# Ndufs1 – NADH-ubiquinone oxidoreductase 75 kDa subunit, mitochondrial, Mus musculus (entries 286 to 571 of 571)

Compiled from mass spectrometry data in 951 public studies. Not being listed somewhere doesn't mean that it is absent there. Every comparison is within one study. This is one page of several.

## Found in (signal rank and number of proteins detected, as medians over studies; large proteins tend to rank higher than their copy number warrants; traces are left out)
- nucleus pulposus — no. 880 of 4300 (1 study)
- Hoxb8-derived macrophages — no. 980 of 5100 (2 studies, 740 to 1200)
- activated splenocytes — no. 980 of 5000 (1 study)
- feces (microbial community with Mus musculus) — no. 310 of 500 (2 studies, 170 to 450)
- pluripotent stem cells — no. 1200 of 7000 (1 study)
- cultured microglia — no. 1200 of 7000 (1 study)
- monocytic MDSCs — no. 620 of 1900 (1 study)
- prostate — no. 800 of 3100 (2 studies, 770 to 830)
- skin — no. 740 of 2600 (4 studies, 580 to 870)
- leukemia stem cells — no. 1100 of 6100 (2 studies, 790 to 1500)
- AML12 cells — no. 940 of 4100 (3 studies, 540 to 1300)
- superior mesenteric artery — no. 730 of 2400 (1 study)
- intestinal crypts — no. 920 of 3800 (2 studies, 460 to 1400)
- reprogrammed hepatocytes — no. 930 of 3800 (1 study)
- RAW264.7 cells (Mus musculus with Streptococcus suis) — no. 820 of 2800 (1 study)
- bone marrow-derived macrophages — no. 1000 of 4300 (12 studies, middle half 780 to 1100)
- 8-cell embryo — no. 680 of 1900 (4 studies, 620 to 920)
- BMA3.1A7 cells — no. 1200 of 5500 (1 study)
- morula — no. 780 of 2400 (4 studies, 650 to 900)
- TtT/GF cells — no. 710 of 2000 (1 study)
- 4-cell embryo — no. 670 of 1700 (4 studies, 610 to 920)
- Hoxb8 progenitor cells — no. 1100 of 4800 (1 study)
- CT26 cells — no. 750 of 2100 (1 study)
- lung tumor-derived cells — no. 700 of 1800 (1 study)
- 3T3-L1 adipocytes — no. 900 of 3000 (1 study)
- splenic CD4+ T cells — no. 680 of 1700 (1 study)
- Pfa1 cells — no. 1100 of 4100 (1 study)
- immortalized bone marrow-derived macrophages — no. 1100 of 4400 (5 studies, 570 to 2200)
- cardiac endothelial cells — no. 800 of 2100 (1 study)
- bEnd.3 cells — no. 1300 of 5300 (2 studies, 880 to 1600)
- bone marrow-derived dendritic cells — no. 950 of 2900 (2 studies, 510 to 1400)
- RIL-175 cells — no. 780 of 1900 (1 study)
- NIH-3T3 cells — no. 1200 of 4600 (8 studies, middle half 1000 to 1600)
- intestinal crypt (Paneth cell-enriched) — no. 570 of 1000 (1 study)
- GT1-7 cells — no. 1100 of 3700 (1 study)
- MPC3 cells — no. 920 of 2500 (1 study)
- mast cells — no. 1500 of 6600 (1 study)
- bone marrow neutrophils — no. 1200 of 4000 (3 studies, 990 to 1400)
- small cell lung cancer cells — no. 1400 of 5700 (1 study)
- LSK hematopoietic stem and progenitor cells — no. 720 of 1500 (1 study)
- lens — no. 1000 of 3100 (2 studies, 730 to 1300)
- rod photoreceptors — no. 610 of 1100 (1 study)
- 2-cell embryo — no. 820 of 1800 (2 studies, 690 to 940)
- lung endothelial cells — no. 600 of 900 (1 study)
- Hepa 1-6 cells — no. 1600 of 6100 (2 studies, 1200 to 2000)
- oocytes and preimplantation embryos — no. 1000 of 2600 (1 study)
- lung neutrophils — no. 1300 of 4000 (2 studies, 610 to 2000)
- colonic mucus — no. 890 of 1500 (1 study)
- cornea — no. 780 of 1100 (1 study)
- urine — no. 1000 of 2000 (1 study)
- reticulocytes — no. 1100 of 2000 (1 study)
- renal proximal tubule cells — no. 1100 of 2000 (1 study)
- kidney abscess (Mus musculus with Staphylococcus aureus) — no. 1100 of 2100 (1 study)
- activated T cells — no. 1200 of 2300 (1 study)
- lung adenocarcinoma cells — no. 1800 of 5500 (1 study)
- Pfa1 embryonic fibroblasts — no. 1100 of 1900 (1 study)
- granulosa cells — no. 1500 of 3200 (1 study)
- Hoxb8-derived neutrophils — no. 1700 of 3900 (1 study)
- synovial fluid cells — no. 1500 of 3100 (1 study)
- metaphase II oocytes — no. 1100 of 1600 (1 study)
- midbrain — no. 2000 of 5100 (1 study)
- cancer-associated fibroblasts — no. 2100 of 5500 (1 study)
- C2C12 myoblasts — no. 1200 of 1700 (1 study)
- blood myeloid cells — no. 2300 of 6000 (1 study)
- E0771 cells — no. 2400 of 6000 (1 study)
- lens fiber cells — no. 1500 of 2300 (1 study)
- mammary xenograft tumor (Homo sapiens with Mus musculus) — no. 2900 of 8100 (1 study)

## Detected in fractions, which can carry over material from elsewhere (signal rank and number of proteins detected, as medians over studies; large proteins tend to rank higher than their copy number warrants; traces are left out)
- heart, integral membranes — no. 8 of 1100 (1 study)
- kidney, extracted fraction — no. 17 of 2300 (1 study)
- kidney, integral membranes — no. 18 of 1700 (1 study)
- spleen, integral membranes — no. 27 of 2200 (1 study)
- heart, membranes — no. 36 of 3800 (2 studies, 14 to 57)
- prefrontal cortex, synaptic membranes — no. 32 of 3100 (1 study)
- kidney tubular epithelial cells, mitochondria — no. 25 of 1400 (1 study)
- striatum, synaptic mitochondria — no. 23 of 1000 (1 study)
- skeletal muscle, integral membranes — no. 24 of 1100 (1 study)
- heart, mitochondria — no. 25 of 890 (15 studies, middle half 21 to 44)
- spinal cord, insoluble fraction — no. 52 of 3800 (1 study)
- brown adipose tissue, mitochondria — no. 30 of 1100 (6 studies, 8 to 41)
- forebrain, integral membranes — no. 39 of 1900 (1 study)
- hippocampus, synaptic membranes — no. 49 of 2900 (1 study)
- brain, mitochondria — no. 46 of 2400 (3 studies, 41 to 63)
- striatum, synaptic membranes — no. 50 of 2700 (2 studies, 27 to 72)
- kidney, mitochondria — no. 39 of 1600 (1 study)
- hippocampus, FACS-sorted mossy fiber synaptosomes — no. 50 of 2400 (1 study)
- skeletal muscle, mitochondria — no. 19 of 340 (3 studies, 16 to 55)
- cerebellum, synaptic membranes — no. 60 of 3000 (1 study)
- intestine, integral membranes — no. 50 of 1900 (1 study)
- brown adipocytes, mitochondria — no. 65 of 3200 (1 study)
- heart left ventricle, soluble fraction — no. 71 of 3800 (1 study)
- urinary bladder, integral membranes — no. 51 of 1800 (1 study)
- striatum synaptosomes, synaptosomes — no. 60 of 2500 (1 study)
- striatum, synaptosomes — no. 80 of 4300 (2 studies, 63 to 98)
- brain and spinal cord, myelin — no. 83 of 4400 (1 study)
- hippocampus, P2 membrane fraction — no. 68 of 2900 (1 study)
- brain, membranes — no. 77 of 3700 (4 studies, 47 to 89)
- intestinal organoids, mitochondria — no. 68 of 2700 (1 study)
- synaptosomes — no. 66 of 2300 (2 studies, 62 to 70)
- retina photoreceptor segments, photoreceptor segments — no. 76 of 3000 (1 study)
- retina, membranes — no. 91 of 4200 (1 study)
- gastrocnemius muscle, soluble fraction — no. 94 of 4300 (1 study)
- cerebral cortex, synaptosomes — no. 120 of 6400 (2 studies, 68 to 180)
- brain, synaptoneurosomes — no. 100 of 4300 (1 study)
- lung, integral membranes — no. 76 of 2200 (1 study)
- hippocampus, synaptosomes — no. 110 of 3900 (6 studies, 20 to 140)
- cerebral cortex, synaptoneurosomes — no. 130 of 5500 (2 studies, 73 to 190)
- cerebral cortex, synaptic fraction — no. 74 of 1700 (1 study)
- triceps brachii muscle, soluble fraction — no. 49 of 720 (1 study)
- cerebral cortex, synaptic membranes — no. 65 of 1100 (1 study)
- brain, mitochondrial-derived vesicles — no. 37 of 330 (1 study)
- striatum, crude synaptosomes — no. 59 of 830 (1 study)
- brain, synaptic vesicles — no. 120 of 3100 (1 study)
- neocortex, polysomes — no. 100 of 2000 (1 study)
- brain, synaptosomes — no. 97 of 1800 (1 study)
- heart, decellularized extracellular matrix — no. 120 of 2600 (1 study)
- mesothelial cells, membranes — no. 190 of 6000 (1 study)
- inferior colliculus, synaptosome-enriched P2 fraction — no. 170 of 4700 (1 study)
- skeletal muscle, myofibrillar fraction — no. 81 of 1100 (1 study)
- macrophages, ribosomes — no. 96 of 1400 (1 study)
- skeletal muscle, soluble fraction — no. 150 of 3100 (1 study)
- liver, mitochondria — no. 130 of 1800 (8 studies, middle half 110 to 180)
- splenic dendritic cells, intracellular compartment — no. 130 of 1500 (1 study)
- C2C12 cells, nucleus — no. 260 of 5800 (1 study)
- cerebellar neurons, axons — no. 120 of 1100 (1 study)
- small intestinal epithelial cells, membranes — no. 290 of 6400 (1 study)
- primary hepatocytes, insoluble fraction — no. 170 of 2200 (1 study)
- brain, myelin — no. 120 of 1000 (3 studies, 93 to 180)
- triceps brachii muscle, myofibrillar fraction — no. 80 of 460 (1 study)
- liver, cytoplasm — no. 310 of 6600 (1 study)
- cortical neuron soma, soma — no. 320 of 5800 (1 study)
- hippocampus, autophagic vesicles — no. 180 of 1800 (1 study)
- neocortex, 80S ribosomes — no. 200 of 2200 (1 study)
- embryonic fibroblasts, membranes — no. 260 of 3700 (1 study)
- bone marrow, membranes — no. 420 of 8500 (1 study)
- liver, membranes — no. 280 of 3500 (1 study)
- cortical neurons, axons — no. 160 of 1100 (1 study)
- liver, extracellular vesicles — no. 200 of 1400 (1 study)
- frontal cortex, synaptosomes — no. 300 of 3000 (1 study)
- pancreas, soluble fraction — no. 370 of 4000 (1 study)
- testis, 80S ribosomes — no. 220 of 1400 (1 study)
- cortical neuron neurites, neurites — no. 420 of 4500 (1 study)
- adipocytes, extracellular vesicles — no. 270 of 1800 (1 study)
- skeletal muscle, insoluble fraction — no. 270 of 1800 (1 study)
- retina outer nuclear layer, outer nuclear layer — no. 400 of 3200 (1 study)
- GT1-7 cells, mitochondria — no. 430 of 3400 (1 study)
- skeletal muscle, cytosol — no. 280 of 1500 (1 study)
- embryonic stem cells, nucleus — no. 610 of 6700 (1 study)
- prostate dorsolateral lobe, extracellular matrix — no. 260 of 1200 (1 study)
- small intestine, extracellular vesicles — no. 240 of 900 (1 study)
- C2C12 cells, cytoplasm — no. 680 of 6900 (1 study)
- cerebral cortex, cytosol — no. 770 of 8200 (1 study)
- primary myoblasts, cytoplasm — no. 530 of 3800 (1 study)
- brain microvessels, microvascular fragments — no. 820 of 9100 (1 study)
- sciatic nerve, myelin — no. 280 of 1000 (1 study)
- primary hepatocytes, culture medium — no. 480 of 2900 (1 study)
- splenic dendritic cells, plasma membrane — no. 360 of 1400 (1 study)
- hepatic stellate cells, membranes — no. 610 of 3900 (1 study)
- lung, insoluble fraction — no. 440 of 2000 (1 study)
- brain, pericentric heterochromatin — no. 530 of 2800 (1 study)
- stem cells, chromatin — no. 670 of 4300 (1 study)
- iKras PDAC cells, OOPS organic phase — no. 560 of 2800 (1 study)
- GT1-7 cells, light organelle pellet — no. 680 of 3500 (1 study)
- RAW264.7 cells, phagosomes — no. 600 of 2800 (1 study)
- brain, nucleus — no. 640 of 3100 (1 study)
- kidney, nuclear extract — no. 1100 of 7200 (1 study)
- lung, extracellular vesicles — no. 840 of 3600 (1 study)
- liver, nuclear extract — no. 1100 of 6500 (1 study)
- lung, nuclear extract — no. 1400 of 7400 (1 study)
- embryonic stem cells, nuclear extract — no. 1000 of 3800 (1 study)
- gonadal white adipocytes, culture medium — no. 1500 of 6900 (1 study)

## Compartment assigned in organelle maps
- mitochondrion — cortical neurons, primary neurons, liver, E14TG2a cells, RAW264.7 cells

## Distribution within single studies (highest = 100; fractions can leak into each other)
- right ventricle 100, left ventricle 56, left atrium 38, right atrium 38
- heart 100, kidney 62, liver 49, telencephalon 49, down to spleen 29
- kidney 100, brain 73, liver 42
- kidney 100, lung 13, thymus 5, spleen 4
- skeletal muscle 100, muscle-tendon junction 83, tendon 23
- kidney 100, brain 67, liver 52
- heart 100, skeletal muscle 35, kidney 24, brain 23, down to spleen 3
- dorsal spinal cord 100, dorsal root ganglion 43, sciatic nerve 38, paw skin 25
- cone photoreceptors 100, retina 44, rod photoreceptors 27
- fractions of 4T1 cells: motile vesicles 100, blebbisomes 48, 2800 g pellet 28, large extracellular vesicles 6, down to small extracellular vesicles 1

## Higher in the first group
- angiotensin II infusion vs saline [aorta segments of adult male Ldlr-/- mice]: 1.5× (n=48)
- 4 weeks vs 1 week of age [brain of C57BL/6J mice]: 2.9× (n=9)
- 12 weeks high-fat diet vs chow diet, in wild type [brown adipose tissue of mice]: 1.5× (n=4)
- Zbed6 knockout vs wild type [C2C12 mouse myoblast cells]: 1.5×
- CYLD-deficient vs wild-type, day 3 of reprogramming [mouse embryonic fibroblasts and early iPSC colonies during reprogramming with Yamanaka factors]: 2× (n=3)
- CYLD-deficient vs wild-type, day 4 of reprogramming [mouse embryonic fibroblasts and early iPSC colonies during reprogramming with Yamanaka factors]: 1.8× (n=3)
- Lonp1 siRNA knockdown (48 h) vs non-targeting siRNA [immortalized mouse embryonic fibroblasts]: 1.9× (n=3)
- Clpp knockout plus Lonp1 knockdown vs control [immortalized mouse embryonic fibroblasts]: 2.2× (n=3)
- Lonp1 siRNA knockdown vs non-targeting siRNA, both in Clpp knockout cells [immortalized mouse embryonic fibroblasts]: 1.9× (n=3)
- 4 weeks vs 1 week of age [kidney of C57BL/6J mice]: 3.1× (n=10)
- AML1-ETO-driven vs MLL-AF9-driven leukemia [leukemia stem cell-enriched GFP+Kit+ bone marrow cells from mice transplanted with LSK cells transduced with an oncogene]: 1.9× (n=4)
- 32 °C vs 37 °C, both in 350 mOsm/l medium [quiescent primary lung fibroblasts from mice, grown to confluence in culture]: 1.4× (n=2)
- monocytic MDSC vs TAM [purified monocytic myeloid-derived suppressor cells differentiated ex vivo from bone marrow of C57BL/6 mice vs ex vivo differentiated bone marrow-derived myeloid cells of C57BL/6 mice cultured in B16F0-MCSF conditioned medium]: 2.8× (n=3)
- valinomycin with oleic acid vs valinomycin alone [mouse NIH-3T3 fibroblasts]: quantified only in Valinomycin + oleic acid (n=3)
- anoxia vs normoxia, both in soft collagen matrix [NIH 3T3 mouse fibroblasts embedded in 3D collagen type I matrices]: 1.6× (n=3)
- anoxia vs normoxia, both in stiff collagen matrix [NIH 3T3 mouse fibroblasts embedded in 3D collagen type I matrices]: 1.6× (n=3)
- 24 h 2D culture of primary hepatocytes vs whole liver [primary hepatocytes isolated from liver of adult male C57BL/6NTac mice and 2D-cultured vs liver of adult male C57BL/6NTac mice]: 2.3× (n=8)
- cold (5 °C) vs thermoneutral (30 °C), 3 weeks [subcutaneous white adipose tissue of male C57BL/6J mice]: 4.1× (n=5)
- 5% protein vs 20% protein diet, both high-carbohydrate, wild type [white adipose tissue of mice]: 2.7× (n=4)

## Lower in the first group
- germline Ucp1 knockout vs wild type [brown adipose tissue of adult mice]: 1.9× (n=8)
- sorafenib vs DMSO [C2C12 mouse myotubes]: 2.5× (n=3)
- 24 h starvation vs untreated [cultured Kras-driven mouse cancer cells (PMXS vector control line)]: 1.5× (n=3)
- NAE1 knockout vs wild type [activated CD8+ T cells from mice]: 2.3× (n=4)
- MLN4924 vs untreated wild type [activated CD8+ T cells from mice]: 2.1× (n=4)
- CD3/CD28 stimulation for 48 h vs not stimulated, Foxk1 knockout [CD8+ T cells from wild-type mice]: 1.8× (n=4)
- Citrobacter rodentium infection (14 days) vs uninfected, in epithelial Dhps-deleted mice [isolated colonic epithelial cells of mice]: 1.7× (n=3)
- wild-type C. rodentium-attached cells (6 dpi) vs uninfected [EpCAM+ colonic epithelial cells sorted from distal colon of C57BL/6 mice]: 1.6× (n=3)
- CRM12 C. rodentium-attached cells (6 dpi) vs uninfected [EpCAM+ colonic epithelial cells sorted from distal colon of C57BL/6 mice]: 1.4× (n=3)
- 1.5 mM IMT (48 h) vs untreated control [mouse embryonic fibroblasts]: 2.2× (n=4)
- RAPIDASH eluate vs sucrose cushion pellet [ribosome-associated proteins enriched by RAPIDASH from mouse E14 embryonic stem cells vs ribosome-containing sucrose cushion pellet from mouse E14 embryonic stem cells]: 1.7× (n=3)
- 8 weeks high-fat diet vs 8 weeks regular chow [epididymal visceral white adipose tissue of mice]: 1.9× (n=5)
- 4 weeks high-fat diet then 4 weeks chow vs 8 weeks regular chow [epididymal visceral white adipose tissue of mice]: 1.6× (n=5)
- 48 h vs 0 h [mouse embryonic stem cell-derived gastruloids]: 1.5× (n=3)
- 72 h vs 0 h [mouse embryonic stem cell-derived gastruloids]: 1.6× (n=3)
- Ssbp1 knockout vs control [ultrapure mitochondria isolated from hearts of 11-week-old mice]: 5.1× (n=5)
- Ssbp1 knockout vs control [ultrapure mitochondria isolated from hearts of 17-week-old mice]: 9.8× (n=5)
- heterozygous Chchd10 mutant knock-in vs wild type [heart tissue of mice]: 2.1× (n=4)
- Polrmt knockout vs control [Percoll-purified mitochondria from hearts of mice]: 4.2× (n=9)
- Tfam knockout vs control [Percoll-purified mitochondria from hearts of mice]: 7.9× (n=2)
- Mterf4 knockout vs control [Percoll-purified mitochondria from hearts of mice]: 10× (n=4)
- Lrpprc knockout vs control [Percoll-purified mitochondria from hearts of mice]: 2.3× (n=3); this study has 2 more such comparisons
- Slirp knockout vs wild type [Percoll-purified heart mitochondria of 12-week-old C57BL/6N mice]: 1.7× (n=5)
- Rbm20 P635L knock-in vs wild type [NP-40 soluble fraction of left ventricles of 14-17 week old mice]: 1.5× (n=6)
- Rbm20 R636Q knock-in vs wild type [NP-40 soluble fraction of left ventricles of 14-17 week old mice]: 1.7× (n=6)
- cardiomyocyte Rhot1/2 knockout vs control, at 4 weeks of age [left ventricular heart tissue of mice with cardiomyocyte-selective Rhot1/2 deletion or controls]: 1.6× (n=6)
- day 4 neutrophils vs day 0 progenitors, control cells [neutrophils differentiated from mouse Hoxb8 cells for 4 days vs mouse Hoxb8 cell-derived progenitors, before differentiation]: 1.5× (n=3)
- LPS (24 h) vs untreated, in wild type cells [immortalized adult-derived mouse microglial (IMG) cells]: 1.8× (n=3)
- Pam3CSK4 (100 ng/mL, 6 h) vs untreated [immortalized bone-marrow-derived macrophages from mice]: 2.9× (n=3)
- extracellular Kdo2-lipid A (1 ng/mL, 24 h) vs untreated [immortalized bone-marrow-derived macrophages from mice]: 2.2× (n=3)
- Pam3CSK4 priming then transfected Kdo2-lipid A vs untreated [immortalized bone-marrow-derived macrophages from mice]: 4.1× (n=3)
- Pam3CSK4 priming then transfected lipid IVa vs untreated [immortalized bone-marrow-derived macrophages from mice]: 3.5× (n=3)
- wild-type Citrobacter rodentium infection vs uninfected [intestinal epithelial cells isolated from the colon of mice]: 1.5× (n=2)
- unilateral ureteral obstruction vs sham operation [kidney of adult mice]: 3.4× (n=5)
- ethanol vs untreated, in wild-type cells [mouse kidney medullary (KM) cells]: 2× (n=3)
- DEN-induced tumor vs nontumor tissue of DEN-treated mice [mitochondria isolated from liver of adult C3H/HeJ mice]: 2× (n=9)
- IMT vs vehicle, both on a chow diet [liver tissue of adult male C57BL/6N mice on a chow diet]: 2.5× (n=3)
- IMT vs vehicle, both on a high-fat diet [liver tissue of adult male C57BL/6N mice on a high-fat diet]: 2.9× (n=3)
- IMT vs vehicle, both on a chow diet [ultrapure mitochondria isolated from liver of adult male C57BL/6N mice on a chow diet]: 2.7× (n=3)
- IMT vs vehicle, both on a high-fat diet [ultrapure mitochondria isolated from liver of adult male C57BL/6N mice on a high-fat diet]: 3.1× (n=3)
- high-fat diet alternating with ketogenic diet vs high-fat diet alone [liver of adult male C57BL/6J mice]: 1.5× (n=2)
- hepatocyte Tsc1 knockout with RagA GTP vs wild type [livers of adult female mice after 24 h fasting]: 1.4× (n=4)
- hepatocyte-specific Atg7 knockout vs control [cytoplasmic fraction of livers from 3-month-old C57BL/6 mice]: 1.6×
- Neisseria OMVs (50 µg/mL, 24 h) vs PBS [mouse macrophages in culture]: 3× (n=3)
- IgE and IL-4 vs untreated [cultured primary mouse mast cells]: 1.6× (n=4)
- tirapazamine-resistant subline (kept in 5 µM tirapazamine) vs parental line [mouse MH22a hepatoma cells]: 1.4× (n=3)
- valinomycin vs vehicle [mouse NIH-3T3 fibroblasts]: quantified only in DMSO control (n=3)
- Mfn2 knockout vs control, at 8 weeks [YFP-high sorted Purkinje neurons of mice]: 1.5× (n=3)
- IFN-γ and LPS (24 h) vs untreated [mouse RAW264.7 macrophage cell line]: 2.3× (n=3, technical repeats)
- IFN-γ activation vs resting [phagosomes isolated from RAW264.7 mouse macrophages]: 3× (n=3)
- Pkp2 conditional knockout vs control [right ventricle of mice]: 2× (n=5)
- CAG-TFAM overexpression vs control [skeletal muscle of C57BL/6N mice]: 3.9× (n=4)
- high-fat diet vs control diet [visceral white adipose tissue of adult male C57BL/6 mice]: 1.6× (n=6)

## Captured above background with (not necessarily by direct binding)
- Twinkle-APEX2 vs empty vector [APEX2 proximity-labelling streptavidin pull-downs from mouse C2C12 myoblasts]: quantified only in Twinkle-APEX2 (n=3)
- Twinkle-K320E-APEX2 vs empty vector [APEX2 proximity-labelling streptavidin pull-downs from mouse C2C12 myoblasts]: quantified only in K320E-APEX2 (n=3)
- CD5-OST pull-down vs wild-type control pull-down, anti-CD3 and anti-CD4 stimulation for 30 s [Strep-Tactin pull-downs from short-term expanded primary CD4+ T cells of mice]: 3.4× (n=3)
- BioID2-CLUH vs GFP-BioID2 [streptavidin pull-downs of biotinylated proteins from embryoid bodies derived from mouse E14 embryonic stem cells]: quantified only in EB BioID2-CLUH (n=3)
- BioID2-CLUH vs GFP-BioID2 [streptavidin pull-downs of biotinylated proteins from mouse E14 embryonic stem cells]: quantified only in ESC BioID2-CLUH (n=3)
- photocatalyst CAT-S labeling vs no-catalyst control [streptavidin pull-downs of mitochondrial proximity-labeled proteins from dissociated kidney cells of healthy C57BL/6 mice]: 4× (n=3)
- SSBP1 antibody vs PABPC1 antibody [antibody-guided proximity-labeling pull-downs from mouse RAW264.7 macrophage cells]: 3.1× (n=3)
- B2 SINE 5' fragment RNA pull-down vs biotin-only pull-down [sciatic nerve axoplasm of mice, pulled down with biotinylated RNA]: 2.9× (n=3)
- B2 SINE 3' fragment RNA pull-down vs biotin-only pull-down [sciatic nerve axoplasm of mice, pulled down with biotinylated RNA]: 2.4× (n=3)

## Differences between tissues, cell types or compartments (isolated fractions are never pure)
- MoVes vs small EVs [extracellular vesicles from mouse 4T1 breast cancer cells]: 330× higher (n=3)
- MoVes vs large EVs [extracellular vesicles from mouse 4T1 breast cancer cells]: 14× higher (n=3)
- dorsal spinal cord vs dorsal root ganglia [Mus musculus]: 2.3× higher (n=6)
- heart vs skeletal muscle [Mus musculus]: 2.2× higher (n=4)
- kidney vs brain [Mus musculus]: 1.4× higher (n=2)
- kidney vs brain [Mus musculus]: 1.5× higher (n=2)
- kidney vs liver, ZT7 [Mus musculus nuclear extract]: 3.9× higher (n=3)
- kidney vs liver, ZT10 [Mus musculus nuclear extract]: 1.8× higher (n=3)
- abscess vs cortex, 4 days post infection [Mus musculus]: 9.7× lower (n=3)
- abscess vs cortex, 10 days post infection [Mus musculus]: 17× lower (n=2)
- liver vs brain [Mus musculus]: 1.7× lower (n=2)
- lung vs kidney [Mus musculus]: 8.4× lower (n=3)
- lung vs liver, ZT7 [Mus musculus nuclear extract]: 3.2× higher (n=3)
- lung vs liver, ZT10 [Mus musculus nuclear extract]: 2.5× lower (n=3)
- outer nuclear layer vs photoreceptor segments, in control mice [Mus musculus]: 7× lower (n=6)
- right atrium vs right ventricle [heart tissue of mice]: 2.6× lower (n=3)
- type IIx vs type IIb fibers [myosin-heavy-chain-immunolabeled, laser-microdissected skeletal muscle fibers from soleus and tibialis anterior of wild-type mice]: 1.6× higher (n=13)
- epithelial cell-enriched fraction vs whole jejunum tissue [Mus musculus]: 1.7× higher (n=9)
- TIS vs parental cell lysate [Mus musculus T-cell blasts]: 4.4× lower (n=3)
- TIS vs parental cell lysate [Mus musculus T-cell blasts]: 6.8× lower (n=3)
- exosomes vs parental cell lysate [Mus musculus T-cell blasts]: 5.6× lower (n=3)
- CD8+ vs CD4+ T-cell blast lysate [Mus musculus T-cell blasts]: 1.6× lower (n=3)
- tendon vs central muscle [soleus muscle of mice, dissected into parts]: 4.2× lower (n=4)
- tendon vs muscle-tendon junction [soleus muscle of mice, dissected into parts]: 3.8× lower (n=4)